**Dcaf11 (DDB1- and CUL4-associated factor 11), Mus musculus [Q91VU6]**

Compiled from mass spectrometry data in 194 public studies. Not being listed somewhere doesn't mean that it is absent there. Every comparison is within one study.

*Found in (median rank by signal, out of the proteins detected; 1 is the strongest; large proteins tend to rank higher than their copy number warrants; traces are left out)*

• astrocytes	rank 360 of 5500 (1 study)
• MII oocytes	rank 1200 of 5200 (3 studies, 900 to 1500)
• late 1-cell embryo	rank 1300 of 5200 (2 studies, 940 to 1700)
• full-grown oocytes	rank 1100 of 3800 (2 studies, 940 to 1300)
• late 2-cell embryo	rank 1500 of 5200 (2 studies, 1100 to 1900)
• oocytes	rank 1300 of 3600 (2 studies, 990 to 1600)
• mini-oocytes	rank 1800 of 6000 (1 study)
• liver	rank 1900 of 5200 (69 studies, middle half 1600 to 2500)
• MIN6 cells	rank 2700 of 8300 (1 study)
• 1-cell embryo	rank 1500 of 2500 (1 study)
• soleus muscle	rank 2100 of 5000 (3 studies, 1700 to 2200)
• bone marrow monocytes	rank 2000 of 4100 (1 study)
• T cells	rank 2700 of 7400 (1 study)
• naive CD4+ T cells	rank 2100 of 4500 (1 study)
• thoracic aorta	rank 2900 of 7900 (1 study)
• hepatocytes	rank 2800 of 7600 (3 studies, 1500 to 3600)
• pancreatic islets	rank 3100 of 8400 (3 studies, 3000 to 3600)
• glomeruli	rank 3400 of 9700 (1 study)
• retina	rank 2700 of 6100 (5 studies, 1800 to 3900)
• oocytes and preimplantation embryos	rank 1800 of 2600 (1 study)
• Hepa 1-6 cells	rank 3100 of 7800 (1 study)
• heart left ventricle	rank 2500 of 5000 (3 studies, 2100 to 2900)
• heart	rank 2600 of 5200 (10 studies, middle half 2200 to 3400)
• activated CD4+ T cells	rank 2500 of 4600 (2 studies, 2200 to 2800)
• N9 microglia	rank 3000 of 6300 (1 study)
• right ventricle	rank 2700 of 4900 (3 studies, 2400 to 3100)
• left ventricle	rank 2800 of 4900 (4 studies, 2400 to 2900)
• right atrium	rank 2900 of 5500 (2 studies, 2600 to 3300)
• kidney	rank 3300 of 6600 (11 studies, middle half 2900 to 4000)
• gastrocnemius muscle	rank 2600 of 4100 (3 studies, 1500 to 2900)
• kidney tubules	rank 3200 of 6100 (2 studies, 3000 to 3400)
• alveolar type 2 cells	rank 2500 of 3700 (1 study)
• stomach	rank 3500 of 7100 (1 study)
• podocytes	rank 3600 of 7400 (1 study)
• forebrain excitatory neurons	rank 2900 of 4700 (1 study)
• left atrium	rank 3100 of 5300 (2 studies, 2800 to 3400)
• skeletal muscle	rank 3300 of 6100 (2 studies, 2400 to 4200)
• pancreas	rank 3700 of 7400 (2 studies, 3600 to 3800)
• NSC-34 cells	rank 3500 of 6300 (1 study)
• cortical astrocytes	rank 3600 of 6500 (1 study)
• lung	rank 3700 of 7000 (7 studies, 3100 to 6100)
• spleen	rank 4100 of 8300 (5 studies, 2300 to 6200)
• B cells	rank 3600 of 6000 (1 study)
• striatum	rank 3800 of 6500 (3 studies, 3100 to 3900)
• spermatocytes	rank 3900 of 7000 (1 study)
• spleen B cells	rank 3700 of 5900 (2 studies, 3500 to 3900)
• activated B cells	rank 4200 of 7800 (2 studies, 4200 to 4300)
• cerebellum	rank 3900 of 6600 (3 studies, 3200 to 4300)
• colon	rank 4500 of 8800 (3 studies, 2900 to 4600)
• hippocampus	rank 4000 of 6600 (8 studies, middle half 2700 to 4500)
• small intestine	rank 3900 of 6000 (2 studies, 3200 to 4500)
• distal colon	rank 3900 of 6000 (1 study)
• proximal colon	rank 3900 of 5900 (1 study)
• testis	rank 4700 of 8600 (1 study)
• paw skin	rank 4300 of 6900 (2 studies, 4000 to 4600)
• blood myeloid cells	rank 4000 of 6000 (1 study)
• brain endothelial cells	rank 4400 of 7200 (1 study)
• large intestine	rank 4500 of 7300 (1 study)
• ileum	rank 4100 of 6100 (1 study)
• brown adipose tissue	rank 4300 of 6600 (2 studies, 3400 to 5100)
• CD8+ T cells	rank 4300 of 6700 (3 studies, 4000 to 4900)
• brain	rank 4600 of 7500 (10 studies, middle half 3600 to 4800)
• cerebral cortex	rank 4400 of 6800 (3 studies, 3700 to 5100)
• diaphragm	rank 4300 of 6100 (1 study)
• CD4+ T cells	rank 4600 of 7200 (2 studies, 4400 to 4900)
• subcutaneous adipose tissue	rank 5100 of 8700 (1 study)
• microglia	rank 5000 of 8300 (2 studies, 4000 to 6000)
• thalamus	rank 5200 of 8800 (1 study)
• embryonic fibroblasts	rank 5300 of 9000 (1 study)
• Th2 cells	rank 4700 of 7100 (1 study)
• IMG microglial cells	rank 5100 of 8300 (1 study)
• visceral adipose tissue	rank 5400 of 8700 (1 study)
• spinal cord macrophages	rank 5300 of 8400 (1 study)
• bone marrow-derived macrophages	rank 5200 of 8000 (2 studies, 4900 to 5500)
• dorsal root ganglion	rank 5500 of 8800 (2 studies, 5300 to 5800)
• colon epithelial cells	rank 5200 of 7700 (1 study)
• kidney glomerulus	rank 5600 of 8800 (1 study)

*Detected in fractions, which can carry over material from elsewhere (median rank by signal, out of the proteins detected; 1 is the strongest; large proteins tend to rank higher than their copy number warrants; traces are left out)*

• liver, cytoplasm	rank 1600 of 6600 (1 study)

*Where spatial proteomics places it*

• cytoplasm	liver

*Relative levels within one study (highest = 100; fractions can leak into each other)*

• liver 100, kidney 37, brain 29
• MII oocytes 100, late 1-cell embryo 91, late 2-cell embryo 76, 4-cell embryo 63, down to blastocyst 22
• liver 100, kidney 23, brain 20
• skeletal muscle 100, small intestine 100, liver 84, heart 80, down to gonadal adipose tissue 27
• fractions of neural stem cells: cytosol 100, whole 45, nucleus 8

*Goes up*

• rapamycin vs no rapamycin, both with anti-IgM + anti-CD40 + IL-4 [primary B cells from mouse lymph nodes, activated in culture]: 2.7x (n=3)
• TLR9 ligand added vs none, in wild-type B cells stimulated with anti-IgM and anti-CD40 [splenic CD23+ B cells from mice, purified and stimulated in vitro]: 1.6x (n=4)
• TLR9 ligand added vs none, in Rock1 knockout B cells stimulated with anti-IgM and anti-CD40 [splenic CD23+ B cells from mice, purified and stimulated in vitro]: 1.5x (n=4)
• Pam3CSK4 priming then transfected Kdo2-lipid A vs untreated [immortalized bone-marrow-derived macrophages from mice]: 3.4x (n=3)
• differentiated enterocyte-like state (Wnt inhibition with IWP-2) vs crypt-like state (Wnt stimulation with CHIR99021) [mini-gut organoids grown from mouse Lgr5+ intestinal stem cells in Matrigel]: 2.8x (n=3)
• differentiated (Wnt inhibition, IWP-2) vs crypt-like (Wnt stimulation, CHIR99021) [mini-gut organoids grown in Matrigel from mouse Lgr5+ intestinal stem cells]: 2.8x (n=3)
• 4 weeks vs 1 week of age [kidney of C57BL/6J mice]: 1.7x (n=10)
• 4 weeks vs 1 week of age [liver of C57BL/6J mice]: 2.8x (n=10)
• postnatal day 5 vs day 2 [oocytes isolated from mouse ovaries]: 2.3x (n=6)
• postnatal day 15 vs day 10 [oocytes isolated from mouse ovaries]: 2.6x (n=6)
• Mov10l1 conditional knockout vs littermate control [testes of adult mice]: 3.6x (n=5)

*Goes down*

• activated vs naive [primary B cells from mouse lymph nodes]: 3.3x (n=3)
• anti-CD40 + IL-4 (40 h) vs naive [B cells purified from lymph nodes of adult C57BL/6 mice]: 1.5x (n=3)
• anti-IgM + anti-CD40 + IL-4 (40 h) vs naive [B cells purified from lymph nodes of adult C57BL/6 mice]: 1.6x (n=3)
• blastocyst vs full-grown oocyte [blastocysts from C57BL/6J female x PWK/PhJ male mice, cultured in vitro from 8-cell embryos vs full-grown oocytes of C57BL/6J female mice]: quantified only in Full-grown oocyte (n=2)
• CD3/CD28 stimulation for 48 h vs not stimulated, Foxk1 knockout [CD8+ T cells from wild-type mice]: 1.7x (n=4)
• wild-type C. rodentium-attached cells (6 dpi) vs uninfected [EpCAM+ colonic epithelial cells sorted from distal colon of C57BL/6 mice]: 1.6x (n=3)
• CRM12 C. rodentium-attached cells (6 dpi) vs uninfected [EpCAM+ colonic epithelial cells sorted from distal colon of C57BL/6 mice]: 1.5x (n=3)
• muscle-specific Taz knockout vs wild type, both on high-fat control diet [gastrocnemius muscle of adult male mice]: 1.5x (n=5)
• heterozygous Chchd10 mutant knock-in vs wild type [heart tissue of mice]: 1.5x (n=4)
• CCl4 vs olive oil control [liver of male C57BL/6 mice]: 1.3x (n=3)
• liver-specific Lonp1 knockout vs wild type [liver of mice]: 1.5x (n=3)
• 32 °C vs 37 °C, both in 350 mOsm/l medium [quiescent primary lung fibroblasts from mice, grown to confluence in culture]: 1.3x (n=2)
• IgE, IL-4 and IL-33 vs untreated [cultured primary mouse mast cells]: 1.7x (n=4)
• 4F mini-oocytes (day 21) vs in vivo fully grown oocytes [oocyte-like cells (mini-oocytes) induced in culture from mouse embryonic stem cells vs fully grown oocytes collected from ovaries of mice]: 2.6x (n=3)
• 8F mini-oocytes (day 21) vs in vivo fully grown oocytes [oocyte-like cells (mini-oocytes) induced in culture from mouse embryonic stem cells vs fully grown oocytes collected from ovaries of mice]: 2.7x (n=3)
• 24 h 2D culture of primary hepatocytes vs whole liver [primary hepatocytes isolated from liver of adult male C57BL/6NTac mice and 2D-cultured vs liver of adult male C57BL/6NTac mice]: 2.7x (n=8)
• Pkp2 conditional knockout vs control [right ventricle of mice]: 1.3x (n=5)
• zygotene vs leptotene spermatocytes [sorted male germ cells from mouse testis]: 2.4x (n=3)

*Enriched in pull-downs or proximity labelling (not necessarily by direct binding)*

• Avi-PLEKHS1 pull-down vs untagged control pull-down, Pten wild type [streptavidin pull-downs from prostate of mice]: 3x (n=2)
• Avi-PLEKHS1 pull-down vs untagged control pull-down, Pten knockout [streptavidin pull-downs from prostate of mice]: 3x (n=3)

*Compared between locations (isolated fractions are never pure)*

• kidney vs liver, ZT4 [Mus musculus nuclear extract]: 4.3x lower (n=3)
• kidney vs liver, ZT7 [Mus musculus nuclear extract]: 3x lower (n=3)
• liver vs brain [Mus musculus]: 3.4x higher (n=2)
• liver vs brain [Mus musculus]: 4.9x higher (n=2)
• lung vs liver, ZT7 [Mus musculus nuclear extract]: 4.2x lower (n=3)
• lung vs liver, ZT10 [Mus musculus nuclear extract]: 5.5x lower (n=3)
• nucleus vs cytosol [mouse neural stem cells]: 12x lower (n=4)
• thymus vs spleen [Mus musculus]: 1.7x lower (n=3)

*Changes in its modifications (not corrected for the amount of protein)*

• S13 phosphorylation (Q91VU6): compound 258 (2 h) vs vehicle (2 h) [muscle bundles of mice]: 5x higher (n=5)
• S73 phosphorylation (Q91VU6): Fgfr2 lacking exon 18 overexpression vs GFP [mouse NMuMG mammary epithelial cells stably expressing the indicated construct]: 2.3x lower (n=4)
• S75 phosphorylation (Q91VU6): Fgfr2 lacking exon 18 overexpression vs GFP [mouse NMuMG mammary epithelial cells stably expressing the indicated construct]: 2.6x lower (n=4)